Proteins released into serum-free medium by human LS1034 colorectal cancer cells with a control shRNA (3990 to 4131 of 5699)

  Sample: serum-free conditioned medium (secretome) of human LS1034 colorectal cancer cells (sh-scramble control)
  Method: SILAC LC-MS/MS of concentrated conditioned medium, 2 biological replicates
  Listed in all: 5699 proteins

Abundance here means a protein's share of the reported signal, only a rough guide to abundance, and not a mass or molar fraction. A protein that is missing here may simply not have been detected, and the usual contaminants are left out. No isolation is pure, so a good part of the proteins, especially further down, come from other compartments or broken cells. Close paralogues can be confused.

{"rank": 3990, "gene": "SS18", "protein": "Protein SSXT", "abundance (ppm)": 2.3, "known_location": "nucleus"}
{"rank": 3991, "gene": "MASP2", "protein": "Mannan-binding lectin serine protease 2", "abundance (ppm)": 2.3, "known_location": "secreted"}
{"rank": 3992, "gene": "NT5C3B", "protein": "7-methylguanosine phosphate-specific 5'-nucleotidase", "abundance (ppm)": 2.3, "known_location": "cytoplasm"}
{"rank": 3993, "gene": "RBM19", "protein": "Probable RNA-binding protein 19", "abundance (ppm)": 2.3, "known_location": "nucleus and nucleolus"}
{"rank": 3994, "gene": "NFRKB", "protein": "Nuclear factor related to kappa-B-binding protein", "abundance (ppm)": 2.3, "known_location": "nucleus"}
{"rank": 3995, "gene": "RPL32", "protein": "Large ribosomal subunit protein eL32", "abundance (ppm)": 2.3, "known_location": "cytoplasm"}
{"rank": 3996, "gene": "TPRKB", "protein": "EKC/KEOPS complex subunit TPRKB", "abundance (ppm)": 2.3, "known_location": "cytoplasm and cytosol"}
{"rank": 3997, "gene": "IREB2", "protein": "Iron-responsive element-binding protein 2", "abundance (ppm)": 2.3, "known_location": "cytoplasm"}
{"rank": 3998, "gene": "LARP4", "protein": "La-related protein 4", "abundance (ppm)": 2.3, "known_location": "cytoplasm and stress granule"}
{"rank": 3999, "gene": "SHFL", "protein": "Shiftless antiviral inhibitor of ribosomal frameshifting protein", "abundance (ppm)": 2.3, "known_location": "cytoplasm and nucleus"}
{"rank": 4000, "gene": "SAV1", "protein": "Protein salvador homolog 1", "abundance (ppm)": 2.3, "known_location": "nucleus and cytoplasm"}
{"rank": 4001, "gene": "STAT6", "protein": "Signal transducer and activator of transcription 6", "abundance (ppm)": 2.3, "known_location": "cytoplasm and nucleus"}
{"rank": 4002, "gene": "ATP6V0A1", "protein": "V-type proton ATPase 116 kDa subunit a 1", "abundance (ppm)": 2.3, "known_location": "cytoplasmic vesicle and clathrin-coated vesicle membrane"}
{"rank": 4003, "gene": "TNFRSF1B", "protein": "Tumor necrosis factor receptor superfamily member 1B", "abundance (ppm)": 2.3, "known_location": "cell membrane and secreted"}
{"rank": 4004, "gene": "MOSPD2", "protein": "Motile sperm domain-containing protein 2", "abundance (ppm)": 2.3, "known_location": "endoplasmic reticulum"}
{"rank": 4005, "gene": "WDR11", "protein": "WD repeat-containing protein 11", "abundance (ppm)": 2.3, "known_location": "cytoplasm and cytoskeleton"}
{"rank": 4006, "gene": "LIPH", "protein": "Lipase member H", "abundance (ppm)": 2.3, "known_location": "secreted and cell membrane"}
{"rank": 4007, "gene": "PCYT1A", "protein": "Choline-phosphate cytidylyltransferase A", "abundance (ppm)": 2.3, "known_location": "cytoplasm and cytosol"}
{"rank": 4008, "gene": "SIRT1", "protein": "NAD-dependent protein deacetylase sirtuin-1", "abundance (ppm)": 2.3, "known_location": "nucleus and pml body"}
{"rank": 4009, "gene": "MED30", "protein": "Mediator of RNA polymerase II transcription subunit 30", "abundance (ppm)": 2.3, "known_location": "nucleus"}
{"rank": 4010, "gene": "MYO5B", "protein": "Unconventional myosin-Vb", "abundance (ppm)": 2.3, "known_location": "cytoplasm"}
{"rank": 4011, "gene": "PRMT6", "protein": "Protein arginine N-methyltransferase 6", "abundance (ppm)": 2.3, "known_location": "nucleus"}
{"rank": 4012, "gene": "IFITM2", "protein": "Interferon-induced transmembrane protein 2", "abundance (ppm)": 2.3, "known_location": "cell membrane and lysosome"}
{"rank": 4013, "gene": "STK10", "protein": "Serine/threonine-protein kinase 10", "abundance (ppm)": 2.3, "known_location": "cell membrane"}
{"rank": 4014, "gene": "CNTRL", "protein": "Centriolin", "abundance (ppm)": 2.2, "known_location": "cytoplasm and cytoskeleton"}
{"rank": 4015, "gene": "NCDN", "protein": "Neurochondrin", "abundance (ppm)": 2.2, "known_location": "cytoplasm and cytosol"}
{"rank": 4016, "gene": "TPRN", "protein": "Taperin", "abundance (ppm)": 2.2, "known_location": "cell projection and stereocilium"}
{"rank": 4017, "gene": "RNF126", "protein": "E3 ubiquitin-protein ligase RNF126", "abundance (ppm)": 2.2, "known_location": "cytoplasm and nucleus"}
{"rank": 4018, "gene": "APPL1", "protein": "DCC-interacting protein 13-alpha", "abundance (ppm)": 2.2, "known_location": "early endosome membrane and nucleus"}
{"rank": 4019, "gene": "MAP7", "protein": "Ensconsin", "abundance (ppm)": 2.2, "known_location": "cytoplasm and perinuclear region"}
{"rank": 4020, "gene": "MPHOSPH10", "protein": "U3 small nucleolar ribonucleoprotein protein MPP10", "abundance (ppm)": 2.2, "known_location": "nucleus and nucleolus"}
{"rank": 4021, "gene": "GID4", "protein": "Glucose-induced degradation protein 4 homolog", "abundance (ppm)": 2.2, "known_location": ""}
{"rank": 4022, "gene": "FANCA", "protein": "Fanconi anemia group A protein", "abundance (ppm)": 2.2, "known_location": "nucleus and cytoplasm"}
{"rank": 4023, "gene": "GPR162", "protein": "Probable G-protein coupled receptor 162", "abundance (ppm)": 2.2, "known_location": "cell membrane"}
{"rank": 4024, "gene": "CLASP2", "protein": "CLIP-associating protein 2", "abundance (ppm)": 2.2, "known_location": "cytoplasm and cytoskeleton"}
{"rank": 4025, "gene": "KRR1", "protein": "KRR1 small subunit processome component homolog", "abundance (ppm)": 2.2, "known_location": "nucleus and nucleolus"}
{"rank": 4026, "gene": "BNIP1", "protein": "Vesicle transport protein SEC20", "abundance (ppm)": 2.2, "known_location": "endoplasmic reticulum and mitochondrion"}
{"rank": 4027, "gene": "SERPINB13", "protein": "Serpin B13", "abundance (ppm)": 2.2, "known_location": "cytoplasm"}
{"rank": 4028, "gene": "GLRX2", "protein": "Glutaredoxin-2, mitochondrial", "abundance (ppm)": 2.2, "known_location": "mitochondrion and nucleus"}
{"rank": 4029, "gene": "ATP1A3", "protein": "Sodium/potassium-transporting ATPase subunit alpha-3", "abundance (ppm)": 2.2, "known_location": "cell membrane"}
{"rank": 4030, "gene": "PRMT9", "protein": "Protein arginine N-methyltransferase 9", "abundance (ppm)": 2.2, "known_location": "cytoplasm"}
{"rank": 4031, "gene": "GPS2", "protein": "G protein pathway suppressor 2", "abundance (ppm)": 2.2, "known_location": "nucleus and mitochondrion"}
{"rank": 4032, "gene": "SPATA33", "protein": "Spermatogenesis-associated protein 33", "abundance (ppm)": 2.2, "known_location": "cytoplasm and cytosol"}
{"rank": 4033, "gene": "SKIC2", "protein": "Superkiller complex protein 2", "abundance (ppm)": 2.2, "known_location": "nucleus and cytoplasm"}
{"rank": 4034, "gene": "PPIG", "protein": "Peptidyl-prolyl cis-trans isomerase G", "abundance (ppm)": 2.2, "known_location": "nucleus"}
{"rank": 4035, "gene": "VDR", "protein": "Vitamin D3 receptor", "abundance (ppm)": 2.2, "known_location": "nucleus and cytoplasm"}
{"rank": 4036, "gene": "TMED2", "protein": "Transmembrane emp24 domain-containing protein 2", "abundance (ppm)": 2.2, "known_location": "cytoplasmic vesicle membrane and cytoplasmic vesicle"}
{"rank": 4037, "gene": "MGME1", "protein": "Mitochondrial genome maintenance exonuclease 1", "abundance (ppm)": 2.2, "known_location": "mitochondrion"}
{"rank": 4038, "gene": "TTC5", "protein": "Tetratricopeptide repeat protein 5", "abundance (ppm)": 2.2, "known_location": "nucleus and cytoplasm"}
{"rank": 4039, "gene": "RHPN2", "protein": "Rhophilin-2", "abundance (ppm)": 2.2, "known_location": "cytoplasm and perinuclear region"}
{"rank": 4040, "gene": "POLR3F", "protein": "DNA-directed RNA polymerase III subunit RPC6", "abundance (ppm)": 2.2, "known_location": "nucleus"}
{"rank": 4041, "gene": "TRIM32", "protein": "E3 ubiquitin-protein ligase TRIM32", "abundance (ppm)": 2.2, "known_location": "cytoplasm and mitochondrion"}
{"rank": 4042, "gene": "FLOT1", "protein": "Flotillin-1", "abundance (ppm)": 2.2, "known_location": "cell membrane and endosome"}
{"rank": 4043, "gene": "PCIF1", "protein": "mRNA (2'-O-methyladenosine-N(6)-)-methyltransferase", "abundance (ppm)": 2.2, "known_location": "nucleus"}
{"rank": 4044, "gene": "PXYLP1", "protein": "2-phosphoxylose phosphatase 1", "abundance (ppm)": 2.2, "known_location": "Golgi"}
{"rank": 4045, "gene": "APTX", "protein": "Aprataxin", "abundance (ppm)": 2.2, "known_location": "nucleus and nucleoplasm"}
{"rank": 4046, "gene": "SH3D19", "protein": "SH3 domain-containing protein 19", "abundance (ppm)": 2.2, "known_location": "cytoplasm and nucleus"}
{"rank": 4047, "gene": "MYL6B", "protein": "Myosin light chain 6B", "abundance (ppm)": 2.2, "known_location": ""}
{"rank": 4048, "gene": "AVL9", "protein": "Late secretory pathway protein AVL9 homolog", "abundance (ppm)": 2.2, "known_location": "recycling endosome and membrane"}
{"rank": 4049, "gene": "RAB22A", "protein": "Ras-related protein Rab-22A", "abundance (ppm)": 2.2, "known_location": "endosome membrane and cell membrane"}
{"rank": 4050, "gene": "CORO2B", "protein": "Coronin-2B", "abundance (ppm)": 2.2, "known_location": "cytoplasm and cytoskeleton"}
{"rank": 4051, "gene": "SIKE1", "protein": "Suppressor of IKBKE 1", "abundance (ppm)": 2.2, "known_location": "cytoplasm"}
{"rank": 4052, "gene": "ATN1", "protein": "Atrophin-1", "abundance (ppm)": 2.2, "known_location": "nucleus and cytoplasm"}
{"rank": 4053, "gene": "CLCC1", "protein": "Chloride channel CLIC-like protein 1", "abundance (ppm)": 2.2, "known_location": "endoplasmic reticulum"}
{"rank": 4054, "gene": "LEG1", "protein": "Protein LEG1 homolog", "abundance (ppm)": 2.1, "known_location": "secreted"}
{"rank": 4055, "gene": "STX10", "protein": "Syntaxin-10", "abundance (ppm)": 2.1, "known_location": "Golgi"}
{"rank": 4056, "gene": "GPD1L", "protein": "Glycerol-3-phosphate dehydrogenase 1-like protein", "abundance (ppm)": 2.1, "known_location": "cytoplasm"}
{"rank": 4057, "gene": "AP1S2", "protein": "AP-1 complex subunit sigma-2", "abundance (ppm)": 2.1, "known_location": "Golgi and cytoplasmic vesicle membrane"}
{"rank": 4058, "gene": "UPF2", "protein": "Regulator of nonsense transcripts 2", "abundance (ppm)": 2.1, "known_location": "cytoplasm and perinuclear region"}
{"rank": 4059, "gene": "ENTR1", "protein": "Endosome-associated-trafficking regulator 1", "abundance (ppm)": 2.1, "known_location": "cytoplasm and early endosome"}
{"rank": 4060, "gene": "NUP88", "protein": "Nuclear pore complex protein Nup88", "abundance (ppm)": 2.1, "known_location": "nucleus and nuclear pore complex"}
{"rank": 4061, "gene": "SRP72", "protein": "Signal recognition particle subunit SRP72", "abundance (ppm)": 2.1, "known_location": "cytoplasm and endoplasmic reticulum"}
{"rank": 4062, "gene": "ARHGEF11", "protein": "Rho guanine nucleotide exchange factor 11", "abundance (ppm)": 2.1, "known_location": "cytoplasm and membrane"}
{"rank": 4063, "gene": "H2AZ2/H2AZ1", "protein": "Histone H2A.V", "abundance (ppm)": 2.1, "known_location": "nucleus and chromosome"}
{"rank": 4064, "gene": "OTUB2", "protein": "Ubiquitin thioesterase OTUB2", "abundance (ppm)": 2.1, "known_location": ""}
{"rank": 4065, "gene": "BLOC1S5", "protein": "Biogenesis of lysosome-related organelles complex 1 subunit 5", "abundance (ppm)": 2.1, "known_location": ""}
{"rank": 4066, "gene": "CAP2", "protein": "Adenylyl cyclase-associated protein 2", "abundance (ppm)": 2.1, "known_location": "cell membrane"}
{"rank": 4067, "gene": "CIB1", "protein": "Calcium and integrin-binding protein 1", "abundance (ppm)": 2.1, "known_location": "membrane and cell membrane"}
{"rank": 4068, "gene": "CCM2", "protein": "Cerebral cavernous malformations 2 protein", "abundance (ppm)": 2.1, "known_location": "cytoplasm"}
{"rank": 4069, "gene": "DKK1", "protein": "Dickkopf-related protein 1", "abundance (ppm)": 2.1, "known_location": "secreted"}
{"rank": 4070, "gene": "GMPR", "protein": "GMP reductase 1", "abundance (ppm)": 2.1, "known_location": ""}
{"rank": 4071, "gene": "KAZALD1", "protein": "Kazal-type serine protease inhibitor domain-containing protein 1", "abundance (ppm)": 2.1, "known_location": "secreted and extracellular space"}
{"rank": 4072, "gene": "CRELD2", "protein": "Protein disulfide isomerase CRELD2", "abundance (ppm)": 2.1, "known_location": "endoplasmic reticulum"}
{"rank": 4073, "gene": "ATXN3", "protein": "Ataxin-3", "abundance (ppm)": 2.1, "known_location": "nucleus and lysosome"}
{"rank": 4074, "gene": "NOL7", "protein": "U3 small nucleolar RNA-associated protein NOL7", "abundance (ppm)": 2.1, "known_location": "nucleus and nucleolus"}
{"rank": 4075, "gene": "GUCY2C", "protein": "Guanylyl cyclase C", "abundance (ppm)": 2.1, "known_location": "cell membrane and endoplasmic reticulum"}
{"rank": 4076, "gene": "DMTN", "protein": "Dematin", "abundance (ppm)": 2.1, "known_location": "cytoplasm and cytosol"}
{"rank": 4077, "gene": "PCYOX1", "protein": "Prenylcysteine oxidase 1", "abundance (ppm)": 2.1, "known_location": "lysosome"}
{"rank": 4078, "gene": "HSDL2", "protein": "Hydroxysteroid dehydrogenase-like protein 2", "abundance (ppm)": 2.1, "known_location": "peroxisome and mitochondrion"}
{"rank": 4079, "gene": "CRY2", "protein": "Cryptochrome-2", "abundance (ppm)": 2.1, "known_location": "cytoplasm and nucleus"}
{"rank": 4080, "gene": "SHCBP1", "protein": "SHC SH2 domain-binding protein 1", "abundance (ppm)": 2.1, "known_location": "midbody and cytoplasm"}
{"rank": 4081, "gene": "PUM1", "protein": "Pumilio homolog 1", "abundance (ppm)": 2.1, "known_location": "cytoplasm and p-body"}
{"rank": 4082, "gene": "KPTN", "protein": "KICSTOR complex protein kaptin", "abundance (ppm)": 2.1, "known_location": "lysosome and cell projection"}
{"rank": 4083, "gene": "TOM1L2", "protein": "TOM1-like protein 2", "abundance (ppm)": 2.1, "known_location": ""}
{"rank": 4084, "gene": "PPP2R1B", "protein": "Serine/threonine-protein phosphatase 2A 65 kDa regulatory subunit A beta isoform", "abundance (ppm)": 2.1, "known_location": ""}
{"rank": 4085, "gene": "BTC", "protein": "Probetacellulin", "abundance (ppm)": 2.1, "known_location": "secreted and extracellular space"}
{"rank": 4086, "gene": "VCPIP1", "protein": "Deubiquitinating protein VCPIP1", "abundance (ppm)": 2.1, "known_location": "nucleus and cytoplasm"}
{"rank": 4087, "gene": "DNAJC15", "protein": "DnaJ homolog subfamily C member 15", "abundance (ppm)": 2.1, "known_location": "mitochondrion"}
{"rank": 4088, "gene": "PPP4R1", "protein": "Serine/threonine-protein phosphatase 4 regulatory subunit 1", "abundance (ppm)": 2, "known_location": ""}
{"rank": 4089, "gene": "ANAPC1", "protein": "Anaphase-promoting complex subunit 1", "abundance (ppm)": 2, "known_location": ""}
{"rank": 4090, "gene": "MKRN2", "protein": "E3 ubiquitin-protein ligase makorin-2", "abundance (ppm)": 2, "known_location": "cytoplasm and nucleus"}
{"rank": 4091, "gene": "TACO1", "protein": "Translational activator of cytochrome c oxidase 1", "abundance (ppm)": 2, "known_location": "mitochondrion"}
{"rank": 4092, "gene": "PARD3", "protein": "Partitioning defective 3 homolog", "abundance (ppm)": 2, "known_location": "cytoplasm and endomembrane system"}
{"rank": 4093, "gene": "PHF10", "protein": "PHD finger protein 10", "abundance (ppm)": 2, "known_location": "nucleus"}
{"rank": 4094, "gene": "SH2B1", "protein": "SH2B adapter protein 1", "abundance (ppm)": 2, "known_location": "cytoplasm and membrane"}
{"rank": 4095, "gene": "RALGAPB", "protein": "Ral GTPase-activating protein subunit beta", "abundance (ppm)": 2, "known_location": ""}
{"rank": 4096, "gene": "QTRT2", "protein": "Queuine tRNA-ribosyltransferase accessory subunit 2", "abundance (ppm)": 2, "known_location": "cytoplasm and mitochondrion"}
{"rank": 4097, "gene": "CRTC2", "protein": "CREB-regulated transcription coactivator 2", "abundance (ppm)": 2, "known_location": "cytoplasm and nucleus"}
{"rank": 4098, "gene": "BAZ1A", "protein": "Bromodomain adjacent to zinc finger domain protein 1A", "abundance (ppm)": 2, "known_location": "nucleus"}
{"rank": 4099, "gene": "SLC16A1", "protein": "Monocarboxylate transporter 1", "abundance (ppm)": 2, "known_location": "cell membrane and basolateral cell membrane"}
{"rank": 4100, "gene": "ATP5F1A", "protein": "ATP synthase F(1) complex subunit alpha, mitochondrial", "abundance (ppm)": 2, "known_location": "mitochondrion and cell membrane"}
{"rank": 4101, "gene": "UBAC1", "protein": "Ubiquitin-associated domain-containing protein 1", "abundance (ppm)": 2, "known_location": "cytoplasm"}
{"rank": 4102, "gene": "ERCC4", "protein": "DNA repair endonuclease XPF", "abundance (ppm)": 2, "known_location": "nucleus and chromosome"}
{"rank": 4103, "gene": "DVL3", "protein": "Segment polarity protein dishevelled homolog DVL-3", "abundance (ppm)": 2, "known_location": "cytoplasm"}
{"rank": 4104, "gene": "DNAL1", "protein": "Dynein axonemal light chain 1", "abundance (ppm)": 2, "known_location": "cytoplasm and cytoskeleton"}
{"rank": 4105, "gene": "AP1S3", "protein": "AP-1 complex subunit sigma-3", "abundance (ppm)": 2, "known_location": "Golgi and cytoplasmic vesicle membrane"}
{"rank": 4106, "gene": "MTRR", "protein": "Methionine synthase reductase", "abundance (ppm)": 2, "known_location": "cytoplasm"}
{"rank": 4107, "gene": "RAB11FIP5", "protein": "Rab11 family-interacting protein 5", "abundance (ppm)": 2, "known_location": "cytoplasm and recycling endosome membrane"}
{"rank": 4108, "gene": "PEF1", "protein": "Peflin", "abundance (ppm)": 2, "known_location": "cytoplasm and endoplasmic reticulum"}
{"rank": 4109, "gene": "DCTN5", "protein": "Dynactin subunit 5", "abundance (ppm)": 2, "known_location": "cytoplasm and cytoskeleton"}
{"rank": 4110, "gene": "NCS1", "protein": "Neuronal calcium sensor 1", "abundance (ppm)": 2, "known_location": "Golgi and postsynaptic density"}
{"rank": 4111, "gene": "OIP5", "protein": "Protein Mis18-beta", "abundance (ppm)": 2, "known_location": "nucleus and chromosome"}
{"rank": 4112, "gene": "ZNF552", "protein": "Zinc finger protein 552", "abundance (ppm)": 2, "known_location": "nucleus"}
{"rank": 4113, "gene": "SCIN", "protein": "Scinderin", "abundance (ppm)": 2, "known_location": "cytoplasm and cytoskeleton"}
{"rank": 4114, "gene": "GTF2A2", "protein": "Transcription initiation factor IIA subunit 2", "abundance (ppm)": 2, "known_location": "nucleus"}
{"rank": 4115, "gene": "OSBPL9", "protein": "Oxysterol-binding protein-related protein 9", "abundance (ppm)": 2, "known_location": "late endosome membrane and Golgi"}
{"rank": 4116, "gene": "CDC27", "protein": "Cell division cycle protein 27 homolog", "abundance (ppm)": 2, "known_location": "nucleus and cytoplasm"}
{"rank": 4117, "gene": "PIK3C2A", "protein": "Phosphatidylinositol 4-phosphate 3-kinase C2 domain-containing subunit alpha", "abundance (ppm)": 2, "known_location": "cell membrane and cytoplasmic vesicle"}
{"rank": 4118, "gene": "COG5", "protein": "Conserved oligomeric Golgi complex subunit 5", "abundance (ppm)": 2, "known_location": "cytoplasm and cytosol"}
{"rank": 4119, "gene": "ELFN1", "protein": "Protein ELFN1", "abundance (ppm)": 2, "known_location": "membrane and cell projection"}
{"rank": 4120, "gene": "FAM25G/FAM25C/FAM25A", "protein": "Protein FAM25G", "abundance (ppm)": 2, "known_location": ""}
{"rank": 4121, "gene": "OTUD4", "protein": "OTU domain-containing protein 4", "abundance (ppm)": 2, "known_location": "cytoplasm and nucleus"}
{"rank": 4122, "gene": "CNPY3", "protein": "Protein canopy homolog 3", "abundance (ppm)": 2, "known_location": "endoplasmic reticulum"}
{"rank": 4123, "gene": "LRRC8A", "protein": "Volume-regulated anion channel subunit LRRC8A", "abundance (ppm)": 2, "known_location": "cell membrane and lysosome"}
{"rank": 4124, "gene": "GNB1L", "protein": "Guanine nucleotide-binding protein subunit beta-like protein 1", "abundance (ppm)": 2, "known_location": "cytoplasm and nucleus"}
{"rank": 4125, "gene": "PJA2", "protein": "E3 ubiquitin-protein ligase Praja-2", "abundance (ppm)": 2, "known_location": "cytoplasm and cell membrane"}
{"rank": 4126, "gene": "NABP2/NABP1", "protein": "SOSS complex subunit B1", "abundance (ppm)": 2, "known_location": "nucleus"}
{"rank": 4127, "gene": "ATP6V0A2", "protein": "V-type proton ATPase 116 kDa subunit a 2", "abundance (ppm)": 2, "known_location": "cell membrane and endosome membrane"}
{"rank": 4128, "gene": "TRMT13", "protein": "tRNA:m(4)X modification enzyme TRM13 homolog", "abundance (ppm)": 2, "known_location": ""}
{"rank": 4129, "gene": "HAUS1", "protein": "HAUS augmin-like complex subunit 1", "abundance (ppm)": 2, "known_location": "cytoplasm and cytoskeleton"}
{"rank": 4130, "gene": "POLR3H", "protein": "DNA-directed RNA polymerase III subunit RPC8", "abundance (ppm)": 2, "known_location": "nucleus"}
{"rank": 4131, "gene": "FDFT1", "protein": "Squalene synthase", "abundance (ppm)": 2, "known_location": "endoplasmic reticulum"}